**Danio rerio bptf – Bromodomain PHD finger transcription factor**

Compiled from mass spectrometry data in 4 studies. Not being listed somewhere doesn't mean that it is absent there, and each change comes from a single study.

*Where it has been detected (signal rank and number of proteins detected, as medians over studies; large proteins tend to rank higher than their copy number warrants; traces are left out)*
embryo [rank 3100 of 5700 (2 studies, 2300 to 3900)]
larval trunk [rank 3400 of 6800 (1 study)]
ventricle [rank 3300 of 5000 (1 study)]
atrium [rank 3600 of 5300 (1 study)]